Homo sapiens SAA4 Serum amyloid A-4 protein

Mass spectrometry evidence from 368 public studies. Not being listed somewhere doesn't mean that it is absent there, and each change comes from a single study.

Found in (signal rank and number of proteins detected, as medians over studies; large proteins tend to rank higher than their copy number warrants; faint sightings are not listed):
aortic valve: rank 95 of 3800 (1 study)
surgical drain fluid: rank 65 of 1700 (1 study)
drain fluid: rank 70 of 1500 (1 study)
mural thrombus: rank 97 of 1700 (1 study)
seroma fluid: rank 46 of 210 (1 study)
synovial fluid: rank 64 of 400 (2 studies, 40 to 88)
follicular fluid: rank 82 of 590 (2 studies, 79 to 85)
dermal interstitial fluid: rank 78 of 480 (1 study)
blood plasma: rank 74 of 320 (71 studies, middle half 62 to 90)
blood serum: rank 78 of 310 (34 studies, middle half 64 to 94)
blood plasma (Homo sapiens with Severe acute respiratory syndrome coronavirus 2): rank 75 of 290 (1 study)
femoral artery: rank 270 of 3600 (1 study)
IVF culture medium: rank 53 of 88 (1 study)
blood: rank 180 of 950 (3 studies, 160 to 280)
exhaled breath condensate: rank 100 of 270 (1 study)
cord blood plasma: rank 77 of 150 (1 study)
cerebrospinal fluid: rank 180 of 740 (30 studies, middle half 140 to 220)
bile: rank 310 of 2000 (2 studies, 240 to 370)
exhaled breath condensate (Homo sapiens with Mycobacterium tuberculosis): rank 110 of 240 (1 study)
wound fluid: rank 200 of 750 (1 study)
platelet-rich fibrin: rank 100 of 180 (1 study)
meninges: rank 440 of 3100 (1 study)
visceral adipose tissue: rank 390 of 2400 (2 studies, 220 to 560)
hepatocyte spheroids: rank 460 of 3200 (3 studies, 340 to 600)
intervertebral disc: rank 310 of 1400 (1 study)
aqueous humor: rank 230 of 780 (5 studies, 64 to 300)
subcutaneous adipose tissue: rank 530 of 3900 (3 studies, 430 to 690)
liver metastasis: rank 780 of 7000 (1 study)
vitreous humor: rank 230 of 600 (2 studies, 140 to 310)
skull: rank 630 of 4200 (2 studies, 530 to 730)
gingival crevicular fluid (Homo sapiens with microbial community): rank 490 of 2500 (1 study)
sonicate fluid: rank 440 of 1900 (2 studies, 330 to 540)
amniotic fluid: rank 440 of 1700 (2 studies, 340 to 540)
carotid atherosclerotic plaque: rank 610 of 3000 (2 studies, 440 to 780)
intervertebral disc (Homo sapiens with Mycobacterium tuberculosis): rank 420 of 1400 (1 study)
ovary: rank 550 of 2300 (1 study)
skull bone marrow: rank 790 of 4300 (1 study)
inner annulus fibrosus: rank 380 of 970 (1 study)
bronchoalveolar lavage fluid: rank 560 of 1800 (1 study)
thrombus: rank 670 of 2300 (1 study)
infected red blood cells (Plasmodium falciparum with Homo sapiens): rank 630 of 1900 (1 study)
tear fluid: rank 820 of 3100 (3 studies, 820 to 850)
anterior lens capsule: rank 1100 of 5500 (1 study)
gingival crevicular fluid: rank 460 of 880 (1 study)
liver spheroids: rank 960 of 3700 (2 studies, 520 to 1400)
nasal mucosa: rank 1000 of 4000 (1 study)
skin: rank 1100 of 4100 (6 studies, 690 to 1600)
synovial membrane: rank 1400 of 7000 (1 study)
carotid artery: rank 780 of 2200 (1 study)
glioblastoma: rank 1100 of 4300 (2 studies, 830 to 1500)
right atrium: rank 1300 of 5200 (2 studies, 1200 to 1300)
infrarenal aorta: rank 860 of 2300 (1 study)
thyroid: rank 800 of 1900 (2 studies, 500 to 1100)
ovarian carcinoma: rank 1200 of 4400 (1 study)
heart: rank 1300 of 4300 (2 studies, 1100 to 1400)
adrenal gland: rank 1600 of 6900 (2 studies, 1200 to 2000)
outer annulus fibrosus: rank 790 of 1500 (1 study)
melanoma tumor: rank 1100 of 2700 (1 study)
sural nerve: rank 630 of 920 (1 study)
left atrium: rank 1500 of 5300 (1 study)
kidney: rank 1400 of 4500 (3 studies, 1300 to 3500)
esophagus: rank 1500 of 4600 (4 studies, 1000 to 3300)
primary hepatocytes: rank 1500 of 4900 (3 studies, 700 to 2400)
head and neck squamous cell carcinoma tumor: rank 2100 of 9200 (1 study)
stratum corneum: rank 1400 of 3500 (1 study)
lung: rank 1300 of 3200 (6 studies, 660 to 2600)
nasal secretions: rank 890 of 1400 (1 study)
colon submucosa/wall: rank 1300 of 3000 (1 study)
tumor interstitial fluid: rank 1200 of 2200 (1 study)
soleus muscle: rank 1700 of 4700 (2 studies, 1300 to 2100)
metastatic pancreatic ductal adenocarcinoma tumor: rank 2100 of 7000 (1 study)
breast: rank 1300 of 2600 (3 studies, 970 to 1500)
rectal cancer: rank 1600 of 4000 (1 study)
naive T cells: rank 1900 of 5400 (1 study)
melanoma: rank 2000 of 6100 (2 studies, 860 to 3200)
skeletal muscle: rank 1200 of 2200 (4 studies, 260 to 1600)
prostate: rank 1300 of 2500 (1 study)
colorectal tumor: rank 2200 of 7000 (2 studies, 2000 to 2400)
lymph node: rank 1200 of 2000 (1 study)
liver: rank 2000 of 5100 (11 studies, middle half 1800 to 2600)
pleura: rank 2100 of 5500 (1 study)
vertebra: rank 2200 of 5700 (1 study)
right atrial appendage: rank 1900 of 3900 (1 study)
left ventricle myocardium: rank 1600 of 2800 (1 study)
thyroid gland: rank 2000 of 4100 (2 studies, 1600 to 2300)
ovarian tumor: rank 2700 of 7300 (3 studies, 750 to 3100)
pelvis: rank 2300 of 5400 (1 study)
olfactory mucosa: rank 1800 of 3300 (1 study)
colon: rank 2100 of 4600 (2 studies)
interventricular septum: rank 2300 of 5400 (1 study)
pancreatic neuroendocrine neoplasm: rank 2600 of 7000 (1 study)
temporal artery: rank 2100 of 4200 (1 study)
hepatocytes: rank 2200 of 4500 (5 studies, 1700 to 2500)
pancreatic tumor: rank 2300 of 5100 (2 studies, 1700 to 3000)
lung tumor: rank 2000 of 3500 (1 study)
occipital artery: rank 2300 of 4200 (1 study)
pancreatic stroma: rank 2600 of 5300 (1 study)
pelvis bone marrow: rank 2700 of 5500 (1 study)
myocardium: rank 1900 of 2800 (1 study)
left ventricle: rank 2800 of 5600 (4 studies, 1300 to 4100)
urinary bladder: rank 2500 of 4600 (1 study)
heart left ventricle: rank 2800 of 5500 (3 studies, 2100 to 3400)
peripheral blood mononuclear cells: rank 3100 of 6600 (1 study)
colon mucosa: rank 2700 of 4900 (1 study)
3D bone model: rank 2300 of 3300 (1 study)
frontal cortex: rank 2900 of 5500 (2 studies, 2700 to 3200)
paraganglioma: rank 2300 of 3500 (1 study)
colon organoids: rank 3500 of 7500 (1 study)
Burkitt lymphoma tumor: rank 3000 of 4900 (1 study)
kidney tubulointerstitium: rank 3600 of 6800 (1 study)
cortical organoids: rank 3100 of 4900 (1 study)
Huh7 cells: rank 3400 of 5900 (2 studies, 2700 to 4200)
HepG2 cells: rank 4000 of 7300 (3 studies, 3800 to 5100)
perirhinal cortex: rank 3300 of 4900 (1 study)
brain: rank 3800 of 6300 (1 study)
CA1 region of hippocampus: rank 3500 of 5300 (1 study)
neutrophils: rank 3400 of 5000 (1 study)
jejunal mucosa: rank 3900 of 6400 (1 study)
vertebra bone marrow: rank 3600 of 5400 (1 study)
HEL cells: rank 3700 of 5500 (1 study)
medulloblastoma: rank 4400 of 7700 (2 studies, 4100 to 4700)
medulloblastoma tumor: rank 4800 of 8300 (1 study)

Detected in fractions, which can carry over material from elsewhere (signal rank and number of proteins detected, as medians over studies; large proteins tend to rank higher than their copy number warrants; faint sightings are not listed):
blood plasma, HDL: rank 15 of 200 (1 study)
blood serum, pH 3 detergent phase fraction: rank 16 of 140 (1 study)
ascites, extracellular vesicles: rank 63 of 1600 (2 studies, 28 to 98)
blood plasma, extracellular vesicles (Homo sapiens with Mycobacterium tuberculosis): rank 20 of 140 (1 study)
blood serum, pH 7 detergent phase fraction: rank 26 of 170 (1 study)
blood plasma, bead-enriched proteins: rank 31 of 240 (1 study)
ascites, soluble fraction: rank 40 of 380 (1 study)
blood serum, pH 11 detergent phase fraction: rank 26 of 160 (1 study)
cerebrospinal fluid, bead-enriched fraction: rank 75 of 880 (1 study)
blood plasma, depleted of abundant proteins: rank 68 of 610 (26 studies, middle half 42 to 98)
blood serum, extracellular vesicles (Homo sapiens with Mycobacterium tuberculosis): rank 58 of 390 (1 study)
blood plasma, extracellular vesicles (Homo sapiens with Leishmania infantum): rank 56 of 300 (1 study)
blood serum, depleted of abundant proteins: rank 75 of 440 (13 studies, middle half 36 to 85)
blood serum, extracellular vesicles: rank 86 of 580 (2 studies, 59 to 110)
blood plasma, extracellular vesicles: rank 100 of 740 (13 studies, middle half 57 to 180)
ascites, depleted of abundant proteins: rank 76 of 420 (1 study)
HepaRG cells, culture medium: rank 60 of 260 (1 study)
kidney machine perfusate, depleted of abundant proteins: rank 96 of 600 (1 study)
breast fibroblasts, extracellular vesicles: rank 140 of 1100 (1 study)
cerebral organoids, extracellular vesicles: rank 170 of 1300 (1 study)
amniotic fluid, extracellular vesicles: rank 320 of 3400 (3 studies, 140 to 900)
blood plasma, perchloric acid-soluble fraction: rank 140 of 660 (1 study)
blood, depleted of abundant proteins: rank 200 of 1100 (1 study)
cerebrospinal fluid, extracellular vesicles: rank 220 of 1300 (1 study)
HUVEC, extracellular matrix deposit: rank 330 of 1700 (1 study)
platelets, secretome: rank 440 of 1900 (1 study)
iPSC-derived cardiomyocytes, culture medium: rank 420 of 1500 (1 study)
PC-3 cells, extracellular vesicles: rank 640 of 3600 (1 study)

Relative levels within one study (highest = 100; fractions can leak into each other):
hepatocytes 100, Kupffer cells 3, hepatic stellate cells 2
skull 100, pelvis 26, vertebra 26
white adipose tissue 100, adipocytes 62, stromal vascular fraction 44
fractions of MDA-MB-231 cells: large extracellular vesicles 100, small extracellular vesicles 25, blebbisomes 5

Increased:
osteogenic induction for 14 days vs growth medium (day 0), mock control cells, in human ASC/TERT1 adipose-derived mesenchymal stem cells carrying an empty vector: quantified only in mock day 14 (n=3)
COVID-19 pneumonia vs healthy donors, in Top14 abundant-protein-depleted blood plasma from adult humans: 1.8x (n=10)
gastric carcinoma after surgery vs healthy controls, in low molecular weight protein fraction of human serum: 1.7x (n=13)
delivery vs third trimester of pregnancy, in serum from mothers in a mother-infant cohort: 1.8x (n=22)
subarachnoid hemorrhage vs control, in cerebrospinal fluid from human patients: 2.4x (n=4)
differentiated cells vs stem cells, in differentiated epithelial cells of human colon organoids grown in vitro vs stem cells of human colon organoids grown in vitro: 1.5x (n=3)
two weeks vs one week in culture, untreated, in 3D spheroids of primary human hepatocytes: 3.3x (n=3)
aneurysm tissue without thrombus vs control aorta, in infrarenal abdominal aorta tissue from human adults: 2.6x (n=5)
day 3 of neuronal differentiation vs undifferentiated iPSCs, in human KOLF2.1J iPSCs differentiated into neurons in culture: quantified only in day 3 (n=5)
2 days after wounding vs 1 day after wounding, in full-thickness skin biopsies from leg wounds of healthy older adults: 1.4x (n=14)
7 days after wounding vs 1 day after wounding, in full-thickness skin biopsies from leg wounds of healthy older adults: 1.4x (n=14)
reconditioning with whole blood vs decellularized, in tissue-engineered human veins: 4.9x (n=15)

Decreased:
adrenocortical tumour vs normal adrenal tissue, in adrenal gland tissue from children: 1.6x (n=32)
anti-tuberculosis treated pulmonary TB vs untreated pulmonary TB, in size-exclusion-isolated exosomes from blood plasma of adult humans: 4.8x (n=3)
7 days storage vs immediate processing, citrate tube, in large extracellular vesicles isolated from blood plasma of healthy adults: 8.3x (n=3)
4 months after COVID-19 vs acute phase, in serum from human adults depleted of abundant proteins: 2x (n=16)
colorectal cancer tumor vs adjacent normal tissue, in colon tissue from colorectal cancer patients: 1.6x (n=45)
colorectal adenocarcinoma vs matched benign colonic mucosa, in colorectal adenocarcinoma tissue of colorectal cancer patients vs colonic mucosa of colorectal cancer patients: 1.7x (n=15)
5 µM tebufenpyrad (24 h) vs DMSO solvent control, in culture medium of differentiated human HepaRG cells: 16x (n=3)
10 µM tebufenpyrad (24 h) vs DMSO solvent control, in culture medium of differentiated human HepaRG cells: 35x (n=3)
10 µM tebufenpyrad vs DMSO solvent control, 8 h, in culture medium of differentiated human HepaRG cells: 3.3x (n=3)
10 µM tebufenpyrad vs DMSO solvent control, 24 h, in culture medium of differentiated human HepaRG cells: 6.4x (n=3)
PRMT6 knockout vs none, both in JMJD5 knockout cells, in human HepG2 cells: 1.7x (n=3)
abrocitinib 4 weeks vs before treatment, lesional skin, in skin tape strips from adults with moderate-to-severe atopic dermatitis, abrocitinib arm: 3.8x (n=11)
100 mM ethanol for 48 h vs untreated, in human VL-17A cells (HepG2 derivative overexpressing alcohol dehydrogenase and CYP2E1): 3.5x (n=5)

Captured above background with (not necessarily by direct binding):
streptolysin O pull-down vs GFP alone, undiluted plasma, in Strep-Tactin pull-downs from pooled human blood plasma: 2.6x (n=3, technical repeats)
streptolysin O pull-down vs GFP alone, plasma diluted to 50%, in Strep-Tactin pull-downs from pooled human blood plasma: 2.8x (n=3, technical repeats)
anti-IGF2BP3 pull-down vs control IgG, DMSO vehicle, in anti-IGF2BP3 or control IgG immunoprecipitates from human HCT116 cells: quantified only in IGF2BP3 DMSO (n=3)
anti-IGF2BP3 pull-down vs control IgG, tunicamycin, in anti-IGF2BP3 or control IgG immunoprecipitates from human HCT116 cells: quantified only in IGF2BP3 tunicamycin (n=3)
anti-IGF2BP3 pull-down with RNase wash vs control IgG, DMSO vehicle, in anti-IGF2BP3 or control IgG immunoprecipitates from human HCT116 cells: quantified only in IGF2BP3 DMSO RNase (n=3)

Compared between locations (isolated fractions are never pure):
hepatic stellate cells vs hepatocytes, in Homo sapiens: 41x lower (n=3)
liver sinusoidal endothelial cells vs hepatocytes, in Homo sapiens: quantified only in Hepatocytes (n=3)
skull vs pelvis, in Homo sapiens: 3.7x higher (n=15)
skull vs vertebra, in Homo sapiens: 3.3x higher (n=15)
whole adipose tissue vs stromal vascular fraction, in Homo sapiens: 2.3x higher (n=7)